## Ankyrin repeat and sterile alpha motif domain-containing protein 1B (ANKS1B), Homo sapiens

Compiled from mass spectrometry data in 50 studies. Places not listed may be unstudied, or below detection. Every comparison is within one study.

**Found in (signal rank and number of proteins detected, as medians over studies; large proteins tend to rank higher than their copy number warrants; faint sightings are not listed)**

• temporal cortex [no. 680 of 4800 (2 studies, 660 to 720)]
• lymphoma cell lines [no. 1000 of 9100 (1 study)]
• premotor cortex [no. 810 of 3700 (1 study)]
• prefrontal cortex [no. 1500 of 8500 (1 study)]
• cerebral cortex [no. 1300 of 5500 (5 studies, 1100 to 3800)]
• white matter [no. 1600 of 6900 (1 study)]
• hippocampus [no. 1300 of 4200 (3 studies, 910 to 2800)]
• dentate gyrus [no. 1500 of 4900 (1 study)]
• frontal cortex [no. 1300 of 3500 (4 studies, 760 to 1800)]
• OV81.2 cells [no. 2000 of 7200 (1 study)]
• temporal lobe [no. 1500 of 3800 (1 study)]
• middle temporal gyrus [no. 1500 of 3200 (1 study)]
• NCI-H292 cells [no. 2100 of 6000 (1 study)]
• hippocampal graft (Homo sapiens with Mus musculus) [no. 2400 of 7600 (1 study)]
• MO3.13 cells [no. 1200 of 2000 (1 study)]
• sensorimotor cortex [no. 1600 of 3200 (1 study)]
• occipital cortex [no. 2000 of 3800 (1 study)]
• parietal cortex [no. 2000 of 3700 (1 study)]
• hepatocyte spheroids [no. 2100 of 3700 (1 study)]
• motor cortex [no. 1900 of 3000 (1 study)]
• brain [no. 2600 of 5100 (3 studies, 2200 to 3400)]
• CA1 region of hippocampus [no. 2800 of 5300 (1 study)]
• PEO1 cells [no. 3100 of 6300 (1 study)]
• entorhinal cortex [no. 2800 of 4800 (1 study)]
• glioblastoma [no. 4500 of 8300 (2 studies, 2300 to 6800)]
• cortical organoids [no. 4100 of 6100 (1 study)]
• iPSC-derived astrocytes (Homo sapiens with JC polyomavirus) [no. 4700 of 7600 (1 study)]
• iPSC-derived dopaminergic neurons [no. 5100 of 8800 (1 study)]
• colorectal tumor [no. 6100 of 10000 (1 study)]

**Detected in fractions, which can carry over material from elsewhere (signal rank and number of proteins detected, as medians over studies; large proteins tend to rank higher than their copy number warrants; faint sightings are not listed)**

• brain, sarkosyl-insoluble fraction [no. 170 of 2500 (1 study)]
• angular gyrus, sarkosyl-insoluble fraction [no. 440 of 7500 (1 study)]
• cerebral cortex, insoluble fraction [no. 310 of 1200 (1 study)]
• cerebral cortex, sarkosyl-insoluble fraction [no. 540 of 1800 (1 study)]
• cerebral cortex, synaptoneurosomes [no. 1000 of 5400 (1 study)]
• Jurkat cells, extracellular vesicles [no. 1100 of 3600 (1 study)]
• angular gyrus, Sarkosyl-soluble fraction [no. 1100 of 4000 (1 study)]

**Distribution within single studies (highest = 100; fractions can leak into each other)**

• skin cancer cell lines 100, biliary tract cancer cell lines 47, autonomic ganglia cancer cell lines 46, stomach cancer cell lines 45, down to kidney cancer cell lines 27
• MDA-MB-453 cells 100, MDA-MB-468 cells 48, HCC2157 cells 43, BT-549 cells 42, down to SUM185PE cells 31
• RCH-ACV cells 100, COG-LL-319h cells 93, Kasumi-2 cells 87, COG-LL-402h cells 87, down to MOLT-3 cells 4
• fractions of neural stem cells: cytosol 100, whole 62, nucleus 14
• K562 cells 100, MOLM-16 cells 56, NOMO-1 cells 31

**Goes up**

• cortical organoids (IDMA medium) vs undifferentiated iPSCs — 10-week cortical organoids differentiated from human induced pluripotent stem cells vs human induced pluripotent stem cells (UCLiOO017-A-1 line) — quantified only in IDMA organoid (n=3)
• cortical organoids (BrainPhys medium) vs undifferentiated iPSCs — 10-week cortical organoids differentiated from human induced pluripotent stem cells vs human induced pluripotent stem cells (UCLiOO017-A-1 line) — quantified only in BrainPhys organoid (n=3)
• toxic epidermal necrolysis vs healthy skin — pan-cytokeratin-positive keratinocytes laser-microdissected from FFPE skin biopsies of people — 3.7-fold (n=5)
• day 6 vs day 0 of neuronal differentiation — H9 human embryonic stem cells differentiating into induced neurons by NGN2 induction — 1.8-fold (n=2)
• day 8 vs day 0 of neuronal differentiation — H9 human embryonic stem cells differentiating into induced neurons by NGN2 induction — 3.2-fold (n=2)
• day 10 vs day 0 of neuronal differentiation — H9 human embryonic stem cells differentiating into induced neurons by NGN2 induction — 5-fold (n=2)
• day 12 vs day 0 of neuronal differentiation — H9 human embryonic stem cells differentiating into induced neurons by NGN2 induction — 6.3-fold (n=2)
• day 10 of neuronal differentiation vs undifferentiated iPSCs — human KOLF2.1J iPSCs differentiated into neurons in culture — quantified only in day 10 (n=5)
• day 14 of neuronal differentiation vs undifferentiated iPSCs — human KOLF2.1J iPSCs differentiated into neurons in culture — quantified only in day 14 (n=5)
• day 21 of neuronal differentiation vs undifferentiated iPSCs — human KOLF2.1J iPSCs differentiated into neurons in culture — quantified only in day 21 (n=5)
• day 28 of neuronal differentiation vs undifferentiated iPSCs — human KOLF2.1J iPSCs differentiated into neurons in culture — quantified only in day 28 (n=5)

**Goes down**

• gefitinib (48 h) vs untreated, both with BCL6 siRNA — human A431 epidermoid carcinoma cells — 1.7-fold (n=3)
• development group (neonates and infants) vs children and adults — brain microvessels isolated from post-mortem human cortex — 5.5-fold (n=10)
• semantic dementia vs non-demented controls — laser-microdissected grey matter of temporal cortex from human post-mortem brain — 1.5-fold (n=22)

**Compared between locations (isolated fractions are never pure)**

• immortalized HCMEC/D3 cells vs primary HBMVEC — Homo sapiens — 1.6-fold lower (n=3)
• nucleus vs whole cell input — human neural stem cells — 4.4-fold lower (n=4)
• nucleus vs cytosol — human neural stem cells — 7.2-fold lower (n=4)

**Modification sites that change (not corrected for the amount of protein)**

• S1237 phosphorylation (Q7Z6G8): 10% serum (10 min) vs untreated — human BT-474 cells — 3.6-fold higher (n=4)
• S738 phosphorylation (Q7Z6G8): 10% serum (10 min) vs untreated — human cardiac myocytes (HCM) in culture — 3.3-fold lower (n=4)
• T513 phosphorylation (Q7Z6G8): 10% serum (10 min) vs untreated — human cardiac myocytes (HCM) in culture — 2.5-fold lower (n=4)